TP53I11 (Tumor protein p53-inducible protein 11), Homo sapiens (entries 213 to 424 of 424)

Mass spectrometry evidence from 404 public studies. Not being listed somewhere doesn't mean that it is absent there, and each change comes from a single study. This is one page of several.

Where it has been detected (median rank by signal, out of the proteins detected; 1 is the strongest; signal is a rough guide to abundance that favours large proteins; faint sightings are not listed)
HPAC cells  no. 3900 of 6100 (1 study)
prostate cancer cells  no. 4900 of 9600 (1 study)
embryonic stem cells  no. 4800 of 9000 (3 studies, 1200 to 6200)
interventricular septum  no. 3800 of 5400 (1 study)
HAP1 cells  no. 4500 of 7800 (4 studies, 2900 to 5500)
articular chondrocytes  no. 4400 of 7200 (1 study)
D283 Med cells  no. 5000 of 9600 (1 study)
HaCaT cells  no. 4900 of 9000 (2 studies, 4200 to 5600)
exocrine pancreas parenchyma  no. 4000 of 5900 (1 study)
HFFF-TERT fibroblasts (Homo sapiens with human cytomegalovirus)  no. 4500 of 7300 (1 study)
Merkel cell carcinoma xenograft tumor (Homo sapiens with Mus musculus)  no. 5500 of 11000 (1 study)
NB1 cells  no. 4800 of 8300 (2 studies, 4200 to 5500)
PEO1 cells  no. 4200 of 6300 (1 study)
THP-1 cells  no. 4200 of 6200 (1 study)
HFFF-TERT fibroblasts (Homo sapiens with Human betaherpesvirus 5)  no. 4700 of 7800 (1 study)
foreskin fibroblasts  no. 5100 of 9000 (1 study)
dermal microvascular endothelial cells  no. 4300 of 6500 (1 study)
TIG-3 cells  no. 4400 of 6700 (1 study)
KM12 cells  no. 4400 of 6700 (1 study)
KCNR cells  no. 5100 of 8700 (1 study)
HEK293T cells  no. 5100 of 8600 (5 studies, 3700 to 6000)
SW1463 cells  no. 5100 of 8600 (1 study)
ARPE-19 cells  no. 5000 of 8300 (1 study)
mobilized peripheral blood CD34+ cells  no. 5000 of 8300 (1 study)
SEM cells  no. 5000 of 8100 (1 study)
KM12SM cells  no. 4600 of 6700 (1 study)
liver metastasis  no. 4700 of 7000 (1 study)
pancreatic neuroendocrine neoplasm  no. 4700 of 7000 (1 study)
breast  no. 4800 of 7300 (1 study)
metastatic pancreatic ductal adenocarcinoma tumor  no. 4700 of 7000 (1 study)
KM12C cells  no. 4700 of 6800 (1 study)
leukemic stem/progenitor cells  no. 5100 of 7800 (1 study)
IMR-90 cells  no. 5100 of 7500 (1 study)
melanoma  no. 5100 of 7300 (1 study)
fibroblasts  no. 5200 of 7600 (1 study)
kidney tubular epithelial cells  no. 5900 of 9200 (1 study)
Mast97 cells  no. 5800 of 8700 (1 study)
prefrontal cortex  no. 5800 of 8500 (1 study)

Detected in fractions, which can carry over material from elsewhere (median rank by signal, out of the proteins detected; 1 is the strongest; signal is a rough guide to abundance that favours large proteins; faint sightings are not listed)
NGP cells, plasma membrane  no. 250 of 5500 (1 study)
IMR-5 cells, plasma membrane  no. 230 of 4500 (1 study)
Kelly cells, plasma membrane  no. 210 of 3400 (1 study)
P493-6 cells, membranes  no. 260 of 2700 (1 study)
induced pluripotent stem cells, mitochondria-enriched membranes  no. 310 of 3300 (1 study)
NLF cells, plasma membrane  no. 530 of 4300 (1 study)
HEK293T cells, REEP5-positive ER membrane vesicles  no. 550 of 3700 (1 study)
NB-EBC1 cells, plasma membrane  no. 740 of 5000 (1 study)
fetal cortex cerebroids, insoluble extracellular matrix fraction  no. 520 of 2500 (1 study)
glioblastoma cells, mitochondria-associated membranes  no. 970 of 7500 (1 study)
NBL-S cells, plasma membrane  no. 850 of 4800 (1 study)
neuroblastoma xenograft, plasma membrane  no. 880 of 4300 (1 study)
SK-N-BE(2)-C cells, plasma membrane  no. 990 of 4900 (1 study)
SK-N-AS cells, plasma membrane  no. 940 of 4400 (1 study)
umbilical vein endothelial cells, mitochondria (Homo sapiens with Acinetobacter baumannii)  no. 740 of 2600 (1 study)
umbilical vein endothelial cells, mitochondria  no. 840 of 2900 (1 study)
A549 cells, early endosomes (Homo sapiens with Influenza A virus)  no. 1400 of 7400 (1 study)
vascular smooth muscle cells, extracellular vesicles  no. 1100 of 3900 (1 study)
HEK293 cells, mitochondria  no. 1600 of 7000 (2 studies, 1200 to 2000)
MDA-MB-231 cells, membranes  no. 1300 of 4300 (1 study)
A549 cells, late endosomes (Homo sapiens with Influenza A virus)  no. 1900 of 7200 (1 study)

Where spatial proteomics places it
cytoplasm (UniProt gives membrane)  MRC-5 cells, fibroblasts
endoplasmic reticulum  HEK293 cells, U2OS cells, THP-1 cells, A549 cells

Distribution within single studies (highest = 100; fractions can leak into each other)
bone cancer cell lines 100, prostate cancer cell lines 98, breast cancer cell lines 78, stomach cancer cell lines 77, down to thyroid cancer cells 18
HCC1187 cells 100, MCF7 cells 66, SK-BR-3 cells 64, HCC70 cells 56, down to BT-549 cells 39
HCC1419 cells 100, T47D cells 86, HCC1143 cells 76, MCF7 cells 54, down to SUM149PT cells 28
hepatic stellate cells 100, liver sinusoidal endothelial cells 5, Kupffer cells 1
NB4 cells 100, RS4;11 cells 47, SKM-1 cells 33, U-937 cells 28, down to MV4-11 cells 3
COG-LL-394h cells 100, COG-LL-402h cells 50, MHH-CALL-2 cells 41, RCH-ACV cells 38, down to P12-ICHIKAWA cells 5
TT cells 100, COR-L24 cells 69, KYSE-270 cells 45, SU.86.86 cells 41
Jurkat cells 100, SK-N-AS cells 85, CAL-33 cells 55, HEK293T cells 47
stromal vascular fraction 100, white adipose tissue 32
SNU-387 cells 100, SNU-182 cells 83, PLC/PRF/5 cells 10, PH5CH hepatocytes 5
MCF7 cells 100, LPS141 cells 57, Jurkat cells 51, NCI-H1975 cells 22
PANC-1 cells 100, SW1990 cells 76, HPAC cells 69, MIA PaCa-2 cells 11
LNCaP cells 100, U2OS cells 81, MCF7 cells 23, HEK293 cells 3
SNU-387 cells 100, SNU-182 cells 84, PH5CH-LTm cells 15, PLC/PRF/5 cells 10, down to PH5CH cells 5
GIN28 cells 100, GIN8 cells 90, astrocytes 11
GIN28 cells membranes 100, GIN8 cells membranes 94
KURAMOCHI cells 100, SK-OV-3 cells 24, OVSAHO cells 18, NIH:OVCAR-3 cells 13, down to IGROV1 cells 8
fractions of HEK293T cells: REEP5-positive ER membrane vesicles 100, microsomes 14, whole 6

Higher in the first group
human A549 lung carcinoma cells | PRDX6 knockdown vs control siRNA, both with 4 Gy ionizing radiation | 2.5x (n=3)
human A673 Ewing sarcoma cells | 3D culture vs 2D adherent culture, control shGFP cells | 1.4x (n=3)
human ASC/TERT1 adipose-derived mesenchymal stem cells carrying an empty vector | osteogenic induction for 14 days vs growth medium (day 0), mock control cells | quantified only in mock day 14 (n=3)
human ASC/TERT1 adipose-derived mesenchymal stem cells carrying a control shRNA vector | osteogenic induction for 14 days vs growth medium (day 0), control shRNA cells | quantified only in shCtrl day 14 (n=3)
surgically resected breast tissue from patients with triple-negative breast cancer | triple-negative breast tumor vs matched adjacent non-tumor tissue | 1.6x (n=9)
10-week cortical organoids differentiated from human induced pluripotent stem cells vs human induced pluripotent stem cells (UCLiOO017-A-1 line) | cortical organoids (IDMA medium) vs undifferentiated iPSCs | 4.7x (n=3)
10-week cortical organoids differentiated from human induced pluripotent stem cells vs human induced pluripotent stem cells (UCLiOO017-A-1 line) | cortical organoids (BrainPhys medium) vs undifferentiated iPSCs | 5.6x (n=3)
human neural stem cells differentiated in culture for 14 days vs human neural stem cells in culture | 14 days of differentiation (PBS) vs undifferentiated | 2.8x (n=3)
microdissected parenchymal regions of pancreas from pancreatic ductal adenocarcinoma patients | neoplastic parenchyma vs histologically healthy acinar parenchyma | 3x (n=9)
human HCT116 colorectal cancer cells | CSC-enriched spheroids in serum-free 3D culture vs adherent parental cells in serum-containing medium | 5.4x (n=3)
human HEK293 Flp-In T-REx cells with tetracycline-induced KRAS-APEX2 fusion | KRAS G12D vs wild-type KRAS expression | 1.6x (n=3)
human HEK293 cells | SDHA knockout vs control | 2x (n=3)
human HEK293T cells | chronic heat stress 39 °C for 4 days vs 37 °C, wild type | 1.6x (n=3)
human HEK293T cells | chronic heat stress 39 °C for 4 days vs 37 °C, Hsp90β knockout | 1.6x (n=3)
CD34-positive hematopoietic stem cells from mobilized peripheral blood of healthy donors, expanded in vitro | 14 days on 2D polystyrene vs day 0 | 3.7x (n=4)
CD34-positive hematopoietic stem cells from mobilized peripheral blood of healthy donors, expanded in vitro | 14 days on 3D PDMS scaffolds vs day 0 | 5x (n=4)
hepatic progenitor cells (day 9 of differentiation) derived from human embryonic stem cells | HNF4A DNA-binding domain deletion vs wild type, at day 9 | 3x (n=4)
human HMC3 microglial cells | Torin2 (24 h) vs DMSO | 1.5x (n=3)
human HT-29 colorectal adenocarcinoma cells | 50 µM mitragynine (24 h) vs DMSO vehicle | 1.8x (n=5)
human hiPSC-derived Ngn2-induced neurons vs human hiPSCs | Ngn2-induced neurons (18 days) vs hiPSCs | 4.4x (n=2)
H9 human embryonic stem cells differentiating into induced neurons by NGN2 induction | day 1 vs day 0 of neuronal differentiation | 4.9x (n=2)
H9 human embryonic stem cells differentiating into induced neurons by NGN2 induction | day 2 vs day 0 of neuronal differentiation | 7.3x (n=2)
H9 human embryonic stem cells differentiating into induced neurons by NGN2 induction | day 4 vs day 0 of neuronal differentiation | 9.1x (n=2)
H9 human embryonic stem cells differentiating into induced neurons by NGN2 induction | day 6 vs day 0 of neuronal differentiation | 10x (n=2); this study has 3 more such comparisons
human iPSC-derived NGN2-induced glial-free excitatory neurons (igNeurons) differentiated from iPSCs | 9 days of differentiation vs undifferentiated iPSCs | 31x (n=3)
human iPSC-derived NGN2-induced glial-free excitatory neurons (igNeurons) differentiated from iPSCs | day 40 neurons vs undifferentiated iPSCs | 11x (n=3)
human iPSC-derived cells carrying doxycycline-inducible NGN2, cultured feeder-free | day 7 of neuronal induction vs undifferentiated iPSCs | 6.7x (n=3)
human iPSC-derived cells carrying doxycycline-inducible NGN2, cultured feeder-free | day 14 of neuronal induction vs undifferentiated iPSCs | 4.3x (n=3)
human KOLF2.1J iPSCs differentiated into neurons in culture | day 3 of neuronal differentiation vs undifferentiated iPSCs | 7.8x (n=5)
human KOLF2.1J iPSCs differentiated into neurons in culture | day 7 of neuronal differentiation vs undifferentiated iPSCs | 12x (n=5)
human KOLF2.1J iPSCs differentiated into neurons in culture | day 10 of neuronal differentiation vs undifferentiated iPSCs | 8.2x (n=5)
human KOLF2.1J iPSCs differentiated into neurons in culture | day 14 of neuronal differentiation vs undifferentiated iPSCs | 6.9x (n=5); this study has 2 more such comparisons
human NGN3-inducible iPSC-derived neurons (NGN3m line) differentiated in culture | day 1 vs day 0 of doxycycline-induced NGN3 differentiation | 4.2x (n=3)
human NGN3-inducible iPSC-derived neurons (NGN3m line) differentiated in culture | day 3 vs day 0 of doxycycline-induced NGN3 differentiation | 11x (n=3)
human NGN3-inducible iPSC-derived neurons (NGN3m line) differentiated in culture | day 5 vs day 0 of doxycycline-induced NGN3 differentiation | 15x (n=3)
human Ff-I01 iPSCs differentiated into hepatocyte-like cells in 2D culture | day 4 of differentiation vs day 0 iPSCs | 4x (n=2)
human Ff-I01 iPSCs differentiated into hepatocyte-like cells in 2D culture | day 7 of differentiation vs day 0 iPSCs | 2.8x (n=3)
human Ff-I01 iPSCs differentiated into hepatocyte-like cells in 2D culture | day 9 of differentiation vs day 0 iPSCs | 1.8x (n=3)
human Ff-I01 iPSCs differentiated into hepatocyte-like cells in 2D culture | day 11 of differentiation vs day 0 iPSCs | 2x (n=3)
immortalized human KM155C25 skeletal muscle satellite cells | differentiation day 2 (48 h) vs proliferating myoblasts (day -1) | 1.6x (n=3)
immortalized human KM155C25 skeletal muscle satellite cells | differentiation day 3 (72 h) vs proliferating myoblasts (day -1) | 2.3x (n=3)
immortalized human KM155C25 skeletal muscle satellite cells | differentiation day 4 (96 h) vs proliferating myoblasts (day -1) | 2.6x (n=3)
human LNCaP cells grown in charcoal-stripped serum medium | 10 nM R1881 vs ethanol vehicle | 2.2x (n=3)
monocyte-derived myeloid cells from healthy human blood donors vs monocytes from healthy human blood donors | M1 macrophages vs monocytes | 2.5x (n=3)
monocyte-derived myeloid cells from healthy human blood donors vs monocytes from healthy human blood donors | M2 macrophages vs monocytes | 2.8x (n=3)
human MCF7 breast cancer cells | tamoxifen-resistant (TAMR) vs parental, both serum-starved and unstimulated | 1.6x (n=3)
primary human myotubes differentiated in culture from skeletal muscle myoblasts in serum-free medium | day 10 vs day 1 of differentiation, without IGF1 | 1.6x (n=4)
primary human myotubes differentiated in culture from skeletal muscle myoblasts in serum-free medium | day 10 vs day 1 of differentiation, with IGF1 | 2x (n=4)
human OCI-Ly18 diffuse large B cell lymphoma cells | EZH2 inhibitor vs DMSO | 2.4x (n=4)
human OCI-Ly18 diffuse large B cell lymphoma cells | DOT1L inhibitor plus EZH2 inhibitor vs DMSO | 4.5x (n=4)
human PANC-1 pancreatic cancer cells | RMC-7977 (168 h) vs DMSO | 3.1x (n=3)
human PaTu-8902 pancreatic cancer cells | 500 nM brequinar (7 days) vs DMSO | 1.9x (n=3)
human PaTu-8902 pancreatic cancer cells | 5 uM brequinar (7 days) vs DMSO | 1.3x (n=3)
human RH-1 Ewing sarcoma cells with doxycycline-inducible EWSR1-FLI1 shRNA | doxycycline-induced EWSR1-FLI1 knockdown vs untreated | 1.6x (n=3)
in vitro differentiated human SGBS adipocytes | 10 µM TBBPA vs DMSO (8 days) | 1.6x (n=4)
human SH-SY5Y neuroblastoma cells | differentiated vs undifferentiated, wild type | 4x (n=3)
human SH-SY5Y neuroblastoma cells | FT671 vs DMSO, undifferentiated | quantified only in Undiff FT671 (n=3)
human SH-SY5Y neuroblastoma cells | retinoic acid in 10% FBS for 6 days vs undifferentiated | 4x (n=3)
human SH-SY5Y neuroblastoma cells | retinoic acid then retinoic acid plus TPA in 10% FBS for 6 days vs undifferentiated | 3.6x (n=3)
human SH-SY5Y neuroblastoma cells | retinoic acid in 3% FBS for 6 days vs undifferentiated | 2.9x (n=3)
human SK-N-BE2 neuroblastoma cells expressing Cas9 | MPP8 knockout vs non-targeting control | quantified only in MPP8 knockout (n=3)
human SU-DHL-6 diffuse large B cell lymphoma cells | EZH2 inhibitor vs DMSO | 1.7x (n=4)
human SU-DHL-6 diffuse large B cell lymphoma cells | DOT1L inhibitor plus EZH2 inhibitor vs DMSO | 1.8x (n=4)
human SW1222 colorectal cancer cells | hypoxia vs normoxia, both at pH 7.4 | 1.6x (n=3)
human SW1222 colorectal cancer cells | acidic pH 6.4 vs pH 7.4, both in hypoxia | 1.6x (n=3)
intact dorsal forebrain-enriched telencephalic organoids grown from human H9 embryonic stem cells | day 60 vs day 40 | 1.6x (n=3)
human VCaP prostate cancer cells after 2 days in hormone-deprived medium | 1 nM R1881 for 14 h vs DMSO | 1.9x (n=3)
human VCaP prostate cancer cells after 2 days in hormone-deprived medium | 1 nM R1881 for 28 h vs DMSO | 2.5x (n=3)
human WI-38 fibroblast cells | aging vs control | 3.2x

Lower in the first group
human 22Rv1 prostate cancer cells vs human RWPE-1 benign prostate epithelial cells | 22Rv1 prostate cancer cells vs benign RWPE-1 cells, both in MEM | 2.1x (n=3)
primary B cells isolated from human peripheral blood and cultured | EBV infection (2 days) vs uninfected | 1.4x (n=3)
primary B cells isolated from human peripheral blood and cultured | EBV infection (4 days) vs uninfected | 2.7x (n=3)
primary B cells isolated from human peripheral blood and cultured | EBV infection (7 days) vs uninfected | 5.4x (n=3)
primary B cells isolated from human peripheral blood and cultured | EBV infection (14 days) vs uninfected | 13x (n=3)
primary B cells isolated from human peripheral blood and cultured | EBV infection (28 days) vs uninfected | 22x (n=3)
colon mucosa from surgical resections of humans | inflamed Crohn's disease vs non-IBD control | 1.9x (n=8)
cultured human cells (FamC set) | Torin vs DMSO | 1.3x (n=4)
embryoid bodies differentiated from human HS980 embryonic stem cells vs human HS980 embryonic stem cells | embryoid body differentiation vs undifferentiated stem cells | 1.5x (n=3)
NP-40-soluble fraction of human IMR90 lung fibroblasts | replicative senescent vs proliferative | 1.9x (n=4)
NP-40-soluble fraction of human IMR90 lung fibroblasts | replicative senescent vs proliferative, both ATP-supplemented | 1.7x (n=4)
total lysate of human IMR90 lung fibroblasts | replicative senescent vs proliferative | 2.8x (n=4)
human IMR90 lung fibroblasts | replicative senescence vs proliferative cells | 3.9x (n=4)
human IMR90 lung fibroblasts | replicative senescence vs proliferative | 3.4x (n=4)
human IMR90 lung fibroblasts | replicative senescence vs proliferative, both treated with 8 uM Bortezomib for 4 h | 4.2x (n=4)
induced hepatocytes differentiated from human iPSCs in culture vs human induced pluripotent stem cells | induced hepatocytes vs iPSCs, both control | 1.5x (n=5)
human iPSC-derived NGN2-induced glial-free excitatory neurons (igNeurons) differentiated from iPSCs | day 15 vs day 9 of differentiation | 2.3x (n=3)
human induced pluripotent stem cells 201B7 vs human dermal fibroblasts HDF1388 in culture | iPSC 201B7 vs parental dermal fibroblasts | 2.7x (n=3)
human iPSC-derived endothelial cells vs human induced pluripotent stem cells | iPSC-derived endothelial cells (day 21) vs undifferentiated iPSCs | 6x (n=3)
human induced pluripotent stem cells differentiated into keratinocytes in culture | day 17 of differentiation vs day 0 | 2.3x (n=5)
macrophages differentiated from human induced pluripotent stem cells | IFNγ plus LPS (48 h) vs untreated | 2.3x (n=3)
human Ff-I01 iPSCs differentiated into hepatocyte-like cells in 2D culture | day 21 of differentiation vs day 0 iPSCs | 1.8x (n=3)
human JeKo-1 mantle cell lymphoma cells with CRISPR activation | RNF19B activation vs non-targeting control, both after CTL019 CAR-T cells | 1.7x (n=3)
human KGN granulosa tumor cells | PUM2 siRNA vs non-targeting siRNA | 1.6x (n=3)
fresh-frozen tumour tissue from patients with liver or bile duct cancers | hepatocellular carcinoma vs intrahepatic cholangiocarcinoma on normal liver | 3.5x (n=6)
human LNCaP prostate cancer cells vs human RWPE-1 benign prostate epithelial cells | LNCaP prostate cancer cells vs benign RWPE-1 cells, both in MEM | 1.5x (n=3)
membrane proteins from human lung adenocarcinoma cell lines | CL1-5 cell line vs CL1-0 cell line | 2.2x (n=3)
human MCF-7 breast cancer cells | FGF2 (24 h) vs control | 1.5x (n=3)
human MCF7 breast cancer cells | STARD7 shRNA knockdown vs control shRNA | 1.6x (n=3)
primary human monocyte-derived macrophages differentiated in vitro from blood CD14+ monocytes | M2a (M-CSF, then IL-4 and IL-13) vs M1 (GM-CSF, then LPS and IFN-γ) | quantified only in M1 (n=4)
primary human monocyte-derived macrophages differentiated in vitro from blood CD14+ monocytes | M2c (M-CSF, then IL-10) vs M1 (GM-CSF, then LPS and IFN-γ) | quantified only in M1 (n=4)
hSYN1::dTomato-positive cells FACS-sorted from telencephalic organoids grown from human H9 dual reporter stem cells | day 120 vs day 40 in hSYN1::dTomato+ neurons | 1.5x (n=3)
human PC3 prostate cancer cells vs human RWPE-1 benign prostate epithelial cells | PC3 prostate cancer cells vs benign RWPE-1 cells, both in MEM | 3.1x (n=3)
neurons differentiated from human pluripotent stem cells | fragile X syndrome vs control | 1.7x (n=4)
human SK-N-BE2 neuroblastoma cells | VZV infection (30 h) vs uninfected | 1.8x (n=4)
intact dorsal forebrain-enriched telencephalic organoids grown from human H9 embryonic stem cells | day 120 vs day 90 | 1.4x (n=3)
laser-microdissected grey matter of temporal cortex from human post-mortem brain | semantic dementia vs non-demented controls | 1.9x (n=22)

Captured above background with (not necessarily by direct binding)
BirA*-FLAG bait BioID streptavidin pull-downs from human Flp-In T-REx 293 cells | Kir2.1 Δ314-315 mutant BioID vs transmembrane control BioID | 3.5x (n=3)
streptavidin pull-downs from ER membrane fractions of human HEK293T cells treated with oleic acid | TurboID-TMEM120A vs TurboID-NES | 4.3x (n=3)
streptavidin-enriched proteins from human SJSA-1 cells photo-crosslinked with clickable probes | probe 2 vs Navtemadlin alone without probe | quantified only in Probe 2 (n=4)
biotin-azide Neutravidin pull-downs of photo-crosslinked probe-labelled proteins from human SJSA-1 cells | OB-b3 probe (1 µM) vs null probe (20 µM) | quantified only in OB-b3 probe (n=4)
streptavidin-type (NeutrAvidin) enrichment of probe-labelled proteins from human SJSA-1 cells | OB-b3 probe vs parent compound OB-b alone | quantified only in probe (n=4)
biotin-neutravidin enrichments of photo-crosslinked, clicked proteins from human SJSA-1 osteosarcoma cells | probe PP-2 vs parent compound without probe | quantified only in probe (n=4)

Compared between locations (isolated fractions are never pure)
Homo sapiens CD4+ T cells | membrane/organelle fraction vs cytosol, resting cells | 1.4x higher (n=3)
microdissected layers of human developing neocortex | cortical plate vs ventricular zone | 18x higher (n=4, technical repeats)
Homo sapiens | cultured fibroblasts vs cultured keratinocytes | 3.2x lower (n=5)
Homo sapiens | foreskin fibroblasts vs HS980 embryonic stem cells | 1.6x lower (n=3)
human HEK293T cells expressing cleavable epitope-tagged REEP5 | microsomes vs cell lysate | 2.2x higher (n=3)
Homo sapiens | hepatic stellate cells vs hepatocytes | quantified only in Stellate cells (n=3)
Homo sapiens | KURAMOCHI vs OVSAHO cells | 5.6x higher (n=6)
Homo sapiens | KURAMOCHI vs NIHOVCAR3 cells | 7x higher (n=6)
sorted cells of the IDH1-mutant astrocytoma-derived line LGG275 after growth factor withdrawal | CD44-negative GLAST-negative oligodendrocyte-like cells vs CD44-positive GLAST-positive astrocyte-like cells | 4.1x higher (n=3)
Homo sapiens | low-density vs normal-density neutrophils, both from G-CSF-treated donors | 2.8x lower (n=6)
Homo sapiens | hSYN1::dTomato+ neurons vs SOX2::EGFP+ progenitors at day 40 | 1.5x higher (n=3)
Homo sapiens | hSYN1::dTomato+ neurons vs SOX2::EGFP+ progenitors at day 60 | 3.2x higher (n=3)
Homo sapiens | hSYN1::dTomato+ neurons vs SOX2::EGFP+ progenitors at day 90 | 2x higher (n=3)
Homo sapiens | whole adipose tissue vs stromal vascular fraction | 2.5x lower (n=7)

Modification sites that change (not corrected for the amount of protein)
S14 phosphorylation (O14683): human A549-ACE2 cells | SARS-CoV-2 infection (24 h) vs mock | 1.7x higher (n=3)
S14 phosphorylation (O14683): human NCI-H358 lung cancer cells | MRTX1257 (24 h) vs DMSO | 2.1x higher (n=4)
S14 phosphorylation (O14683): human NCI-H358 lung cancer cells | MRTX1257 (72 h) vs DMSO | 2.9x higher (n=4)
S14 phosphorylation (O14683): human Jurkat T cells | activation for 6 h vs unstimulated | 1.6x lower (n=3)
S14 phosphorylation (O14683): differentiated human SGBS adipocytes at day 12 | 2 µM rosiglitazone vs solvent control | 2.2x lower (n=4)
S14 phosphorylation (O14683): differentiated human SGBS adipocytes at day 12 vs human SGBS preadipocytes | differentiated adipocytes (solvent) vs preadipocytes | quantified only in solvent (n=4)
S14 phosphorylation (O14683): human SW837 colorectal cancer cells | MRTX1257 (24 h) vs DMSO | 1.5x higher (n=4)